Title: Lipid changes in mouse bone marrow-derived macrophages after 24 h of TLR4 stimulation

Macrophages differentiated from C57BL/6J mouse bone marrow were treated for 24 h with a TLR4 ligand and compared with macrophages given only a medium change. TLR4, the lipopolysaccharide receptor, signals through both MyD88 and TRIF, so it drives inflammatory cytokines as well as type I interferon. Lipids were quantified per cell by targeted direct-infusion mass spectrometry.

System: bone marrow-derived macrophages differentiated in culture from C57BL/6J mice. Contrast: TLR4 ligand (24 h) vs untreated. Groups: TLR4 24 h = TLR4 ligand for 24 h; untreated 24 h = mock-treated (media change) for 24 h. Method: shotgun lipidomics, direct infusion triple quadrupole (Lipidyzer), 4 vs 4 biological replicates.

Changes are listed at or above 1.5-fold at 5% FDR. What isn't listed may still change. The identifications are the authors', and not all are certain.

Of 614 compounds compared, 317 were higher and 13 lower in “TLR4 24 h” than in “untreated 24 h”.

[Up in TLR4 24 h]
- CE 20:1 | 29×, 4/4 agree
- CE 22:5 | 17×, 4/4 agree
- CE 18:0 | 11×, 4/4 agree
- CE 14:0 | 10×, 4/4 agree
- CE 18:1 | 9.6×, 4/4 agree
- TG 18:0_40:6 | 8.1×, 4/4 agree
- TG 22:6_34:0 | 7.1×, 4/4 agree
- TG 22:5_36:1 | 6.7×, 4/4 agree
- CE 20:3 | 6.5×, 4/4 agree
- TG 18:1_40:5 | 6.2×, 4/4 agree
- TG 18:1_40:4 | 6×, 4/4 agree
- TG 20:4_36:0 | 6×, 4/4 agree
- TG 22:5_34:0 | 5.8×, 4/4 agree
- TG 18:0_38:4 | 5.7×, 4/4 agree
- TG 22:6_36:1 | 5.7×, 4/4 agree
- TG 22:4_34:0 | 5.5×, 4/4 agree
- TG 16:0_40:1 | 5.5×, 4/4 agree
- TG 20:4_36:1 | 5.3×, 4/4 agree
- CE 16:0 | 5.3×, 4/4 agree
- TG 18:0_38:5 | 5.1×, 4/4 agree
- CE 17:0 | 5.1×, 4/4 agree
- CE 15:0 | 5.1×, 4/4 agree
- TG 18:1_40:1 | 5×, 4/4 agree
- TG 16:0_40:5 | 4.9×, 4/4 agree
- TG 16:0_40:4 | 4.9×, 4/4 agree
- CE 22:6 | 4.8×, 4/4 agree
- TG 18:1_40:6 | 4.8×, 4/4 agree
- TG 18:0_38:6 | 4.7×, 4/4 agree
- CE 20:0 | 4.7×, 4/4 agree
- TG 20:4_34:0 | 4.5×, 4/4 agree
- TG 18:0_38:3 | 4.3×, 4/4 agree
- TG 16:0_38:0 | 4.2×, 4/4 agree
- TG 22:6_32:0 | 4.2×, 4/4 agree
- TG 22:4_34:1 | 4×, 4/4 agree
- TG 18:1_38:4 | 4×, 4/4 agree
- TG 16:0_40:6 | 3.9×, 4/4 agree
- TG 22:6_34:1 | 3.9×, 4/4 agree
- TG 17:0_34:0 | 3.8×, 4/4 agree
- TG 18:0_36:4 | 3.7×, 4/4 agree
- TG 18:1_38:0 | 3.7×, 4/4 agree
- TG 16:0_38:4 | 3.7×, 4/4 agree
- TG 18:0_36:0 | 3.7×, 4/4 agree
- TG 22:6_33:1 | 3.7×, 4/4 agree
- Cer 18:0;O2/16:0 | 3.7×, 4/4 agree
- TG 18:0_33:0 | 3.7×, 4/4 agree
- TG 22:5_32:0 | 3.6×, 4/4 agree
- Cer 18:1;O2/16:0 | 3.6×, 4/4 agree
- TG 18:1_40:2 | 3.6×, 4/4 agree
- TG 18:1_38:5 | 3.6×, 4/4 agree
- TG 18:2_36:0 | 3.5×, 4/4 agree
- TG 16:0_40:7 | 3.5×, 4/4 agree
- TG 18:0_36:3 | 3.5×, 4/4 agree
- TG 18:0_34:0 | 3.4×, 4/4 agree
- TG 20:3_36:1 | 3.4×, 4/4 agree
- TG 16:0_38:6 | 3.4×, 4/4 agree
- TG 16:0_36:7 | 3.3×, 4/4 agree
- TG 16:0_35:0 | 3.3×, 4/4 agree
- TG 22:4_32:0 | 3.3×, 4/4 agree
- TG 22:6_36:2 | 3.3×, 4/4 agree
- TG 20:0_32:0 | 3.3×, 4/4 agree
- TG 20:4_36:2 | 3.3×, 4/4 agree
- TG 20:4_32:0 | 3.2×, 4/4 agree
- TG 22:5_34:1 | 3.2×, 4/4 agree
- TG 18:0_35:1 | 3.2×, 4/4 agree
- TG 16:0_40:2 | 3.2×, 4/4 agree
- TG 20:3_34:0 | 3.2×, 4/4 agree
- TG 16:0_36:0 | 3.2×, 4/4 agree
- TG 18:0_36:1 | 3.2×, 4/4 agree
- TG 14:0_36:0 | 3.2×, 4/4 agree
- CE 16:1 | 3.2×, 4/4 agree
- TG 22:5_36:2 | 3.1×, 4/4 agree
- TG 20:4_34:1 | 3.1×, 4/4 agree
- TG 18:1_40:7 | 3.1×, 4/4 agree
- TG 18:1_35:0 | 3.1×, 4/4 agree
- TG 16:0_38:5 | 3×, 4/4 agree
- TG 20:1_34:0 | 3×, 4/4 agree
- TG 16:0_37:0 | 3×, 4/4 agree
- TG 18:0_38:2 | 2.9×, 4/4 agree
- TG 16:0_40:3 | 2.9×, 4/4 agree
- TG 16:0_38:1 | 2.9×, 4/4 agree
- TG 17:0_36:1 | 2.9×, 4/4 agree
- DG 20:0_20:0 | 2.9×, 4/4 agree
- TG 18:1_36:4 | 2.9×, 4/4 agree
- TG 16:0_37:1 | 2.9×, 4/4 agree
- TG 18:1_38:3 | 2.9×, 4/4 agree
- TG 18:1_37:1 | 2.8×, 4/4 agree
- TG 18:1_38:6 | 2.8×, 4/4 agree
- TG 18:0_30:0 | 2.8×, 4/4 agree
- TG 18:2_36:1 | 2.8×, 4/4 agree
- TG 20:0_34:1 | 2.8×, 4/4 agree
- CE 20:5 | 2.7×, 4/4 agree
- TG 18:1_36:0 | 2.7×, 4/4 agree
- TG 18:0_31:0 | 2.7×, 4/4 agree
- TG 18:2_34:0 | 2.7×, 4/4 agree
- TG 20:0_36:2 | 2.7×, 4/4 agree
- TG 20:1_36:1 | 2.7×, 4/4 agree
- TG 20:3_36:2 | 2.7×, 4/4 agree
- TG 18:0_28:0 | 2.7×, 4/4 agree
- TG 14:0_34:0 | 2.7×, 4/4 agree
- Hex2Cer 16:0 | 2.6×, 4/4 agree
- CE 18:2 | 2.6×, 4/4 agree
- TG 15:0_34:0 | 2.6×, 4/4 agree
- TG 14:0_33:0 | 2.6×, 4/4 agree
- TG 18:1_36:3 | 2.6×, 4/4 agree
- TG 16:0_36:4 | 2.6×, 4/4 agree
- TG 16:0_37:4 | 2.6×, 4/4 agree
- TG 18:0_32:0 | 2.6×, 4/4 agree
- TG 16:0_33:0 | 2.6×, 4/4 agree
- PC 17:0/20:4 | 2.6×, 4/4 agree
- TG 14:0_35:1 | 2.5×, 4/4 agree
- TG 15:0_36:1 | 2.5×, 4/4 agree
- PC 17:0/18:2 | 2.5×, 4/4 agree
- TG 18:1_33:0 | 2.5×, 4/4 agree
- CE 20:4 | 2.5×, 4/4 agree
- TG 17:0_32:0 | 2.5×, 4/4 agree
- TG 18:1_37:4 | 2.5×, 4/4 agree
- Cer 18:1;O2/18:0 | 2.5×, 4/4 agree
- TG 18:0_36:2 | 2.5×, 4/4 agree
- TG 14:0_36:1 | 2.5×, 4/4 agree
- TG 18:0_33:1 | 2.5×, 4/4 agree
- TG 16:0_36:6 | 2.5×, 4/4 agree
- TG 16:0_38:3 | 2.5×, 4/4 agree
- TG 22:4_36:2 | 2.5×, 4/4 agree
- TG 16:0_35:1 | 2.5×, 4/4 agree
- TG 16:0_34:0 | 2.4×, 4/4 agree
- TG 20:2_34:0 | 2.4×, 4/4 agree
- TG 20:3_32:0 | 2.4×, 4/4 agree
- PC 18:0/22:5 | 2.4×, 4/4 agree
- TG 18:1_37:0 | 2.4×, 4/4 agree
- TG 18:2_33:0 | 2.4×, 4/4 agree
- TG 16:0_28:0 | 2.4×, 4/4 agree
- TG 16:0_36:3 | 2.4×, 4/4 agree
- TG 16:0_37:3 | 2.3×, 4/4 agree
- PC 17:0/20:3 | 2.3×, 4/4 agree
- TG 20:2_36:1 | 2.3×, 4/4 agree
- TG 16:0_36:1 | 2.3×, 4/4 agree
- PC 18:0/22:4 | 2.3×, 4/4 agree
- TG 18:0_34:1 | 2.3×, 4/4 agree
- TG 16:0_38:2 | 2.3×, 4/4 agree
- TG 20:3_34:1 | 2.2×, 4/4 agree
- TG 14:0_36:3 | 2.2×, 4/4 agree
- TG 18:1_36:1 | 2.2×, 4/4 agree
- TG 20:1_36:2 | 2.2×, 4/4 agree
- TG 14:0_38:4 | 2.2×, 4/4 agree
- TG 20:1_32:0 | 2.2×, 4/4 agree
- TG 22:6_32:1 | 2.2×, 4/4 agree
- PC 17:0/18:1 | 2.2×, 4/4 agree
- TG 17:0_34:1 | 2.2×, 4/4 agree
- TG 18:1_34:0 | 2.2×, 4/4 agree
- PE 17:0/22:4 | 2.2×, 4/4 agree
- PC 18:0/22:6 | 2.2×, 4/4 agree
- TG 14:0_30:0 | 2.2×, 4/4 agree
- TG 16:0_37:2 | 2.2×, 4/4 agree
- TG 20:1_30:0 | 2.1×, 4/4 agree
- PE 18:0/22:4 | 2.1×, 4/4 agree
- TG 18:1_35:1 | 2.1×, 4/4 agree
- DG 18:1_22:5 | 2.1×, 4/4 agree
- PE 18:0/22:5 | 2.1×, 3/3 agree
- TG 14:0_31:0 | 2.1×, 4/4 agree
- Cer 18:1;O2/14:0 | 2.1×, 4/4 agree
- TG 18:2_36:2 | 2.1×, 4/4 agree
- Cer 18:1;O2/24:1 | 2.1×, 4/4 agree
- PC 18:0/20:5 | 2.1×, 4/4 agree
- PE O-18:0/22:4 | 2.1×, 4/4 agree
- CE 18:3 | 2.1×, 4/4 agree
- PC 18:0/20:4 | 2.1×, 4/4 agree
- TG 22:5_32:1 | 2.1×, 4/4 agree
- TG 16:1_38:4 | 2×, 4/4 agree
- TG 20:1_34:1 | 2×, 4/4 agree
- PC 16:0/22:5 | 2×, 4/4 agree
- TG 14:0_33:1 | 2×, 4/4 agree
- TG 18:1_29:0 | 2×, 4/4 agree
- TG 18:1_37:2 | 2×, 4/4 agree
- TG 14:0_38:2 | 2×, 4/4 agree
- TG 20:4_32:1 | 2×, 4/4 agree
- TG 17:0_36:3 | 2×, 2/2 agree
- TG 18:1_28:0 | 2×, 4/4 agree
- TG 18:1_38:2 | 2×, 4/4 agree
- TG 16:0_29:0 | 2×, 4/4 agree
- PC 16:0/22:4 | 2×, 4/4 agree
- PE O-18:0/22:5 | 2×, 3/3 agree
- TG 15:0_32:0 | 2×, 4/4 agree
- PC 14:0/22:5 | 2×, 4/4 agree
- Cer 18:0;O2/24:0 | 2×, 4/4 agree
- PC 18:0/18:2 | 1.9×, 4/4 agree
- TG 14:0_35:2 | 1.9×, 4/4 agree
- TG 20:2_36:2 | 1.9×, 4/4 agree
- TG 20:0_32:1 | 1.9×, 4/4 agree
- Cer 18:1;O2/24:0 | 1.9×, 4/4 agree
- PE 17:0/22:6 | 1.9×, 4/4 agree
- TG 16:0_30:0 | 1.9×, 4/4 agree
- PC 16:0/22:1 | 1.9×, 4/4 agree
- TG 16:0_33:1 | 1.9×, 4/4 agree
- DG 16:0_22:5 | 1.9×, 4/4 agree
- PC 16:0/20:1 | 1.9×, 4/4 agree
- PC 18:0/20:3 | 1.9×, 4/4 agree
- TG 17:0_36:2 | 1.9×, 4/4 agree
- Hex2Cer 24:0 | 1.9×, 4/4 agree
- TG 14:0_32:0 | 1.9×, 4/4 agree
- TG 18:1_31:0 | 1.9×, 4/4 agree
- PE O-18:0/22:1 | 1.9×, 4/4 agree
- PE 17:0/22:5 | 1.9×, 4/4 agree
- PC 14:0/22:4 | 1.9×, 4/4 agree
- TG 17:0_30:0 | 1.9×, 4/4 agree
- TG 14:0_38:5 | 1.9×, 4/4 agree
- PC 16:0/18:0 | 1.9×, 4/4 agree
- Cer 18:0;O2/22:0 | 1.9×, 4/4 agree
- TG 18:2_32:0 | 1.9×, 4/4 agree
- TG 18:0_34:3 | 1.9×, 4/4 agree
- TG 20:0_34:2 | 1.9×, 3/3 agree
- PC 16:0/22:6 | 1.9×, 4/4 agree
- PE 17:0/18:2 | 1.8×, 4/4 agree
- Cer 18:0;O2/24:1 | 1.8×, 4/4 agree
- TG 15:0_36:2 | 1.8×, 4/4 agree
- PC 18:0/20:1 | 1.8×, 4/4 agree
- TG 16:0_32:0 | 1.8×, 4/4 agree
- TG 15:0_34:1 | 1.8×, 4/4 agree
- PC 15:0/20:4 | 1.8×, 4/4 agree
- TG 16:0_35:2 | 1.8×, 4/4 agree
- PE 18:0/22:6 | 1.8×, 4/4 agree
- TG 16:0_31:0 | 1.8×, 4/4 agree
- PE P-18:0/22:5 | 1.8×, 3/3 agree
- PE O-18:0/22:6 | 1.8×, 4/4 agree
- PC 18:0/20:2 | 1.8×, 4/4 agree
- PC 14:0/20:4 | 1.8×, 4/4 agree
- PC 15:0/18:2 | 1.8×, 4/4 agree
- TG 18:1_33:1 | 1.8×, 4/4 agree
- PE O-18:0/20:5 | 1.8×, 4/4 agree
- PC 18:0/14:0 | 1.8×, 4/4 agree
- TG 18:1_37:3 | 1.8×, 4/4 agree
- PE O-18:0/20:4 | 1.8×, 4/4 agree
- DG 18:0_22:6 | 1.8×, 4/4 agree
- TG 20:4_36:4 | 1.7×, 4/4 agree
- PE P-18:0/20:4 | 1.7×, 4/4 agree
- TG 18:1_36:2 | 1.7×, 4/4 agree
- TG 18:0_32:1 | 1.7×, 4/4 agree
- TG 20:3_32:1 | 1.7×, 4/4 agree
- TG 18:0_34:2 | 1.7×, 4/4 agree
- PE 17:0/20:3 | 1.7×, 4/4 agree
- TG 20:2_34:1 | 1.7×, 4/4 agree
- TG 20:2_32:0 | 1.7×, 4/4 agree
- Cer 18:1;O2/26:1 | 1.7×, 4/4 agree
- TG 18:2_35:1 | 1.7×, 3/3 agree
- PC 15:0/18:1 | 1.7×, 4/4 agree
- Cer 18:1;O2/20:0 | 1.7×, 4/4 agree
- PC 18:0/18:1 | 1.7×, 4/4 agree
- PC 18:0/18:0 | 1.7×, 4/4 agree
- TG 15:0_30:0 | 1.7×, 4/4 agree
- PE 15:0/22:5 | 1.7×, 4/4 agree
- Cer 18:1;O2/22:1 | 1.7×, 4/4 agree
- TG 14:0_34:1 | 1.7×, 4/4 agree
- PC 14:0/22:6 | 1.7×, 4/4 agree
- PE O-18:0/18:0 | 1.7×, 4/4 agree
- PE 18:0/20:1 | 1.7×, 4/4 agree
- TG 18:1_32:0 | 1.7×, 4/4 agree
- TG 18:1_30:0 | 1.7×, 4/4 agree
- PC 16:0/18:2 | 1.7×, 4/4 agree
- PC 20:0/18:1 | 1.7×, 4/4 agree
- PE 18:0/15:0 | 1.7×, 4/4 agree
- TG 16:0_36:2 | 1.7×, 4/4 agree
- PC 16:0/20:4 | 1.7×, 4/4 agree
- PC 14:0/20:1 | 1.7×, 4/4 agree
- TG 18:2_35:2 | 1.6×, 4/4 agree
- PE P-18:0/22:4 | 1.6×, 4/4 agree
- TG 18:2_34:1 | 1.6×, 4/4 agree
- TG 14:0_36:2 | 1.6×, 4/4 agree
- TG 16:1_36:7 | 1.6×, 4/4 agree
- PC 16:0/20:2 | 1.6×, 4/4 agree
- PE P-18:0/22:6 | 1.6×, 4/4 agree
- PC 18:0/20:0 | 1.6×, 4/4 agree
- PC 14:0/18:2 | 1.6×, 4/4 agree
- FA 15:0 | 1.6×, 4/4 agree
- FA 12:0 | 1.6×, 4/4 agree
- TG 16:0_34:3 | 1.6×, 4/4 agree
- PC 16:0/12:0 | 1.6×, 4/4 agree
- PE O-18:0/20:1 | 1.6×, 4/4 agree
- PC 18:1/20:1 | 1.6×, 4/4 agree
- PE 18:0/18:0 | 1.6×, 4/4 agree
- TG 16:0_34:1 | 1.6×, 4/4 agree
- Cer 18:1;O2/22:0 | 1.6×, 4/4 agree
- TG 16:0_31:1 | 1.6×, 4/4 agree
- PC 16:0/20:3 | 1.6×, 4/4 agree
- PC 18:1/22:4 | 1.6×, 4/4 agree
- TG 18:0_32:2 | 1.6×, 4/4 agree
- PE O-18:0/18:1 | 1.6×, 4/4 agree
- PE P-18:0/20:5 | 1.6×, 4/4 agree
- PC 16:0/20:5 | 1.6×, 4/4 agree
- PC 14:0/20:3 | 1.6×, 4/4 agree
- HexCer 18:1;O2/16:0 | 1.6×, 4/4 agree
- FA 22:5 | 1.6×, 4/4 agree
- PE 14:0/22:5 | 1.6×, 3/3 agree
- PE 18:0/18:2 | 1.6×, 4/4 agree
- PE P-18:2/20:4 | 1.6×, 4/4 agree
- PE 17:0/20:4 | 1.5×, 4/4 agree
- PE 18:0/20:4 | 1.5×, 4/4 agree
- PE 18:0/18:1 | 1.5×, 4/4 agree
- PE O-18:0/18:2 | 1.5×, 4/4 agree
- TG 16:1_38:3 | 1.5×, 4/4 agree
- PC 14:0/20:2 | 1.5×, 4/4 agree
- TG 18:2_33:1 | 1.5×, 4/4 agree
- PC 18:0/12:0 | 1.5×, 4/4 agree
- PE 18:0/20:5 | 1.5×, 4/4 agree
- PE 14:0/20:4 | 1.5×, 4/4 agree
- TG 18:1_34:3 | 1.5×, 4/4 agree
- TG 18:0_30:1 | 1.5×, 4/4 agree
- TG 20:4_34:2 | 1.5×, 4/4 agree
- TG 18:1_34:1 | 1.5×, 4/4 agree

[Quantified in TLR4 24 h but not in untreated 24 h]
- CE 20:2 | 4/4 replicates
- CE 22:4 | 4/4 replicates
- CE 24:1 | 4/4 replicates
- PE P-18:2/22:6 | 4/4 replicates
- DG 18:1_20:3 | 4/4 replicates
- DG 16:0_20:3 | 4/4 replicates
- CE 22:1 | 4/4 replicates
- CE 24:0 | 4/4 replicates
- CE 22:2 | 4/4 replicates
- TG 18:0_40:7 | 4/4 replicates

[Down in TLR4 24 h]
- LPC 16:1 | 2.2×, 4/4 agree
- DG 16:0_16:1 | 2.2×, 4/4 agree
- DG 16:1_18:1 | 2×, 4/4 agree
- LPC 18:1 | 1.9×, 4/4 agree
- PE P-16:0/16:0 | 1.8×, 4/4 agree
- LPE 18:1 | 1.6×, 4/4 agree
- LPE 20:1 | 1.6×, 3/3 agree
- LPE 16:0 | 1.6×, 4/4 agree
- LPC 18:2 | 1.6×, 3/3 agree
- PE O-16:0/20:2 | 1.5×, 4/4 agree
- TG 20:5_36:2 | 1.5×, 4/4 agree
- PE O-16:0/16:0 | 1.5×, 4/4 agree
- LPE 16:1 | 1.5×, 4/4 agree

Cholesteryl esters and polyunsaturated triacylglycerols dominate the increases, a pattern shared with TLR3, the other TRIF-coupled receptor. Lysophosphatidylcholines and lysophosphatidylethanolamines decrease. Cholesteryl esters are scarce in resting cells, which inflates their fold changes.